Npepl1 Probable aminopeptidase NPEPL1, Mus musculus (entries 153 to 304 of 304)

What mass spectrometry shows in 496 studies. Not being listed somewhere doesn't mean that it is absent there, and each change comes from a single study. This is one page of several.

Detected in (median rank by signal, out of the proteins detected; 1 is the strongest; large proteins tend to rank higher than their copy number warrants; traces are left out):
- spermatogonia	rank 2500 of 5900 (2 studies, 2000 to 3100)
- intestine	rank 2600 of 6000 (4 studies, 950 to 4700)
- submandibular gland	rank 2100 of 3900 (1 study)
- mesangial cells	rank 2000 of 3500 (1 study)
- C2C12 cells	rank 2600 of 6100 (2 studies, 2400 to 2900)
- 3T3-L1 adipocytes	rank 1800 of 3000 (1 study)
- bone marrow neutrophils	rank 2200 of 4200 (1 study)
- MutuDC cells	rank 2700 of 6400 (1 study)
- dorsal root ganglion	rank 3100 of 7900 (3 studies, 2800 to 3300)
- muscle	rank 2100 of 3500 (2 studies, 1800 to 2300)
- ML-1 cells	rank 2900 of 7000 (1 study)
- cortical astrocytes	rank 2800 of 6500 (1 study)
- cortico-hippocampal neurons	rank 2200 of 3800 (1 study)
- mIMCD-3 cells	rank 2500 of 5100 (2 studies)
- activated CD4+ T cells	rank 2400 of 4600 (2 studies, 1900 to 2900)
- B16 cells	rank 2700 of 5600 (1 study)
- kidney medullary cells	rank 2300 of 4200 (1 study)
- fibroblasts	rank 3300 of 7900 (1 study)
- mast cells	rank 3000 of 6600 (1 study)
- MH22a cells	rank 2900 of 6300 (1 study)
- bone marrow-derived dendritic cells	rank 2100 of 3200 (1 study)
- induced regulatory T cells	rank 2300 of 3800 (1 study)
- N9 microglia	rank 3000 of 6300 (1 study)
- neuroblastoma tumor	rank 3400 of 8200 (2 studies, 2800 to 4100)
- osteoclasts	rank 2200 of 3400 (1 study)
- inhibitory forebrain neurons	rank 2400 of 3800 (1 study)
- colon epithelial cells	rank 3300 of 7300 (2 studies, 2600 to 4000)
- KPK cells	rank 2400 of 3700 (1 study)
- cortical cultures	rank 2500 of 4200 (1 study)
- cerebellum	rank 3200 of 6700 (4 studies, 3100 to 3600)
- blood basophils	rank 2400 of 3700 (1 study)
- cortex	rank 3200 of 6700 (1 study)
- γδT17 cells	rank 3100 of 6100 (1 study)
- activated splenocytes	rank 2800 of 5000 (1 study)
- embryo head	rank 3400 of 7400 (1 study)
- muscle stem cells	rank 3100 of 5900 (2 studies, 1600 to 4500)
- diaphragm	rank 3200 of 6100 (1 study)
- cortical GFP-negative cells	rank 2600 of 3900 (2 studies, 1900 to 3200)
- paw skin	rank 3400 of 6900 (2 studies, 2700 to 4100)
- KP-1 cells	rank 2500 of 3600 (1 study)
- lung adenocarcinoma cells	rank 3100 of 5500 (1 study)
- embryonic fibroblasts	rank 3400 of 6500 (15 studies, middle half 2400 to 3800)
- Hoxb8-derived macrophages	rank 3000 of 5100 (2 studies, 1800 to 4200)
- forearm bone	rank 3300 of 6400 (1 study)
- circle of Willis	rank 2700 of 4000 (1 study)
- LLC cells	rank 3100 of 5500 (1 study)
- retinal progenitor cells	rank 3000 of 4700 (1 study)
- pluripotent stem cells	rank 3600 of 7000 (1 study)
- intestinal organoids	rank 3200 of 5300 (2 studies, 3000 to 3400)
- cortical cultures (Mus musculus with Human alphaherpesvirus 1)	rank 2800 of 4100 (1 study)
- hypothalamus	rank 3700 of 6700 (4 studies, 2100 to 4700)
- thalamus	rank 4300 of 8800 (1 study)
- brain	rank 3700 of 6700 (19 studies, middle half 3100 to 4100)
- pancreatic cancer organoids	rank 3300 of 5100 (1 study)
- pancreatic cancer cells	rank 3900 of 7100 (1 study)
- testis	rank 4100 of 7800 (4 studies, 4100 to 5100)
- dentate gyrus	rank 3200 of 4700 (1 study)
- hippocampus	rank 3900 of 6800 (7 studies, 2800 to 5200)
- MIN6 cells	rank 3600 of 5600 (2 studies, 1900 to 5200)
- head	rank 3600 of 5800 (1 study)
- embryonic stem cells	rank 3800 of 6400 (8 studies, middle half 3200 to 4300)
- intestinal epithelial cells	rank 4100 of 7300 (1 study)
- nucleus accumbens	rank 3500 of 5400 (1 study)
- embryo	rank 3700 of 5700 (1 study)
- NSC-34 cells	rank 3800 of 6300 (1 study)
- embryonic cerebral cortex	rank 3800 of 6200 (2 studies, 3600 to 4100)
- striatum	rank 4300 of 7700 (2 studies, 3900 to 4600)
- anterior presomitic mesoderm	rank 4300 of 7500 (1 study)
- spermatocytes	rank 4200 of 7000 (1 study)
- pelvis	rank 3900 of 6100 (1 study)
- posterior presomitic mesoderm	rank 4300 of 7400 (1 study)
- round spermatids	rank 4200 of 7000 (1 study)
- somites	rank 4400 of 7500 (1 study)
- femur	rank 4200 of 6200 (1 study)
- cardiac outflow tract	rank 4300 of 6200 (1 study)
- cerebral cortex	rank 4600 of 6800 (3 studies, 2400 to 5000)

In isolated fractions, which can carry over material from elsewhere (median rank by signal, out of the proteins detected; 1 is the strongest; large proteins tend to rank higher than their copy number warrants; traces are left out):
- brain microvessels, microvascular fragments	rank 1200 of 9100 (1 study)
- cancer-associated fibroblasts, culture medium	rank 750 of 3400 (1 study)
- primary hepatocytes, culture medium	rank 740 of 2900 (1 study)
- heart left ventricle, soluble fraction	rank 1100 of 5500 (1 study)
- small intestinal epithelial cells, cytosol	rank 1100 of 4900 (1 study)
- liver, post-nuclear supernatant	rank 1000 of 3800 (1 study)
- heart, membranes	rank 1200 of 4900 (1 study)
- bone marrow, cytoplasm	rank 1500 of 7300 (1 study)
- liver, cytoplasm	rank 1500 of 6600 (1 study)
- gastrocnemius muscle, soluble fraction	rank 1200 of 4300 (1 study)
- kidney, nuclear extract	rank 1800 of 7200 (1 study)
- liver, nuclear extract	rank 1700 of 6500 (1 study)
- lung, nuclear extract	rank 1800 of 7400 (1 study)

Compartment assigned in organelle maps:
- cytoplasm	liver

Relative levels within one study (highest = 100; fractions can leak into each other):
- left ventricle 100, right ventricle 100, left atrium 67, right atrium 47
- podocytes 100, glomerular endothelial cells 40, mesangial cells 28
- kidney 100, liver 92, brain 40
- spleen 100, thymus 37, kidney 28, lung 22
- microglia 100, cultured microglia 56, BV-2 cells 43
- heart 100, skeletal muscle 98, kidney 86, subcutaneous white adipose tissue 84, down to brain 18
- sciatic nerve 100, dorsal root ganglion 59, dorsal spinal cord 34, paw skin 33
- fractions of neural stem cells: cytosol 100, whole 69, nucleus 14
- fractions of 4T1 cells: 2800 g pellet 100, large extracellular vesicles 94, motile vesicles 23, blebbisomes 18, down to small extracellular vesicles 15

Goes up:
- trametinib plus nintedanib (3 days) vs untreated, in secreted proteins in concentrated culture supernatant of mouse 9091 pancreatic cancer cells: 3× (n=3)
- trametinib plus nintedanib (7 days) vs untreated, in secreted proteins in concentrated culture supernatant of mouse 9091 pancreatic cancer cells: 3.2× (n=3)
- Compound 27 Elovl1 inhibitor (7 days) vs vehicle, in membrane fraction of bone marrow cells from INR leukemic mice co-cultured with bone marrow endothelial cells: 1.6× (n=3)
- 50 nM rapamycin (40 h) vs DMSO in Ctu1 knockout cells, in mouse EPP2 pancreatic cancer cells with doxycycline-induced Cas9: 1.6× (n=5)
- differentiated enterocyte-like state (Wnt inhibition with IWP-2) vs crypt-like state (Wnt stimulation with CHIR99021), in mini-gut organoids grown from mouse Lgr5+ intestinal stem cells in Matrigel: 2× (n=3)
- differentiated (Wnt inhibition, IWP-2) vs crypt-like (Wnt stimulation, CHIR99021), in mini-gut organoids grown in Matrigel from mouse Lgr5+ intestinal stem cells: 2.1× (n=3)
- 4 weeks vs 1 week of age, in kidney of C57BL/6J mice: 1.5× (n=10)
- day 21 vs day 7 of osteogenic differentiation, in matrix vesicles isolated from extracellular matrix of MC3T3-E1 mouse osteoblast cultures: 1.4× (n=3)
- lean-mouse adipocyte EVs (ultracentrifugation) vs vehicle, in SILAC heavy-labelled mouse MIN6 insulinoma cells: 1.6× (n=4)
- 4F mini-oocytes (day 21) vs in vivo fully grown oocytes, in oocyte-like cells (mini-oocytes) induced in culture from mouse embryonic stem cells vs fully grown oocytes collected from ovaries of mice: 12× (n=3)
- 8F mini-oocytes (day 21) vs in vivo fully grown oocytes, in oocyte-like cells (mini-oocytes) induced in culture from mouse embryonic stem cells vs fully grown oocytes collected from ovaries of mice: 18× (n=3)
- 4 weeks vs 1 week of age, in spleen of C57BL/6J mice: 1.9× (n=10)

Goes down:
- smooth muscle Srf knockout vs Cre-negative control, in whole aorta of Srf-floxed mice treated with tamoxifen: 1.5× (n=6)
- LPS + IL-4 stimulation vs naive, in primary B cells from mouse lymph nodes, activated in culture: 1.8× (n=3)
- activated vs naive, in primary B cells from mouse lymph nodes: 1.9× (n=3)
- TLR9 ligand added vs none, in wild-type B cells stimulated with anti-IgM and anti-CD40, in splenic CD23+ B cells from mice, purified and stimulated in vitro: 1.3× (n=4)
- CD3/CD28 stimulation for 48 h vs not stimulated, Foxk1 knockout, in CD8+ T cells from wild-type mice: 2× (n=4)
- wild-type C. rodentium-attached cells (6 dpi) vs uninfected, in EpCAM+ colonic epithelial cells sorted from distal colon of C57BL/6 mice: 4.1× (n=3)
- CRM12 C. rodentium-attached cells (6 dpi) vs uninfected, in EpCAM+ colonic epithelial cells sorted from distal colon of C57BL/6 mice: 3.6× (n=3)
- CYLD-deficient vs wild-type, day 3 of reprogramming, in mouse embryonic fibroblasts and early iPSC colonies during reprogramming with Yamanaka factors: 2.2× (n=3)
- CYLD-deficient vs wild-type, day 4 of reprogramming, in mouse embryonic fibroblasts and early iPSC colonies during reprogramming with Yamanaka factors: 3.4× (n=3)
- 48 h of epiblast-like cell induction vs untreated, in mouse embryonic stem cells (E14TG2a) differentiated towards epiblast-like cells: 2.2× (n=4)
- serum/LIF steady state vs 2iL ground state, in mouse E14Tg2a embryonic stem cells: 2.4× (n=3)
- epiblast-like stem cells (72 h) vs 2iL ground state, in mouse E14Tg2a embryonic stem cells: 1.6× (n=3)
- 2iL to serum/LIF for 7 days vs 2iL, in mouse E14Tg2a embryonic stem cells: 1.8× (n=3)
- COX10 knockout vs wild type, in gastrocnemius muscle of adult male mice: 2.4× (n=3)
- 48 h vs 0 h, in mouse embryonic stem cell-derived gastruloids: quantified only in 0 h (n=3)
- 96 h vs 0 h, in mouse embryonic stem cell-derived gastruloids: 1.6× (n=3)
- 120 h vs 0 h, in mouse embryonic stem cell-derived gastruloids: 1.7× (n=3)
- wild-type Citrobacter rodentium infection vs uninfected, in intestinal epithelial cells isolated from the colon of mice: 2.1× (n=2)
- unilateral ureteral obstruction vs sham operation, in kidney of adult mice: 1.6× (n=5)
- SEKI melanoma xenograft cachexia vs tumour-free controls, females, in liver of BALB/c nude mice: 1.3× (n=2)
- osmotic stress (sucrose 450 mosm/L, 24 h) vs control medium, both Bpgm knockdown, in mouse embryonic fibroblast (MEF) cells: 2.9× (n=5)
- Pkp2 conditional knockout vs control, in right ventricle of mice: 1.3× (n=5)
- Stat3 S727 mutant vs wild type, in in vitro differentiated Th17 T cells from mouse: 5.8× (n=4)

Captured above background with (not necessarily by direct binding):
- 10 µM sterculic acid vs vehicle, no LPS, in streptavidin pull-downs of biotin-tetrazine clicked proteins from mouse DC2.4 dendritic cells: 2.7× (n=3)
- 10 µM sterculic acid vs vehicle, both after 100 ng/mL LPS for 24 h, in streptavidin pull-downs of biotin-tetrazine clicked proteins from mouse DC2.4 dendritic cells: 2.9× (n=3)
- SSBP1 antibody vs PABPC1 antibody, in antibody-guided proximity-labeling pull-downs from mouse RAW264.7 macrophage cells: 3× (n=3)

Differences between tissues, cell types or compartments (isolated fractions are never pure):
- MoVes vs small EVs, in extracellular vesicles from mouse 4T1 breast cancer cells: 1.7× higher (n=3)
- MoVes vs large EVs, in extracellular vesicles from mouse 4T1 breast cancer cells: 4.6× lower (n=3)
- isolated brain endothelial cells vs full brain tissue, in Mus musculus: 7.9× higher (n=4)
- dorsal spinal cord vs dorsal root ganglia, in Mus musculus: 1.7× lower (n=6)
- kidney vs brain, in Mus musculus: 2.5× higher (n=2)
- kidney vs brain, in Mus musculus: 1.4× higher (n=2)
- liver vs brain, in Mus musculus: 2.3× higher (n=2)
- liver vs brain, in Mus musculus: 1.4× higher (n=2)
- lung vs liver, ZT10, in Mus musculus nuclear extract: 2.5× lower (n=3)
- nucleus vs whole cell input, in mouse neural stem cells: 4.8× lower (n=4)
- nucleus vs cytosol, in mouse neural stem cells: 7× lower (n=4)
- podocytes vs endothelial cells, in Mus musculus: 2.2× higher (n=5)
- right atrium vs right ventricle, in heart tissue of mice: 2× lower (n=3)
- tendon vs central muscle, in soleus muscle of mice, dissected into parts: 2.8× lower (n=4)
- thymus vs spleen, in Mus musculus: 3× lower (n=3)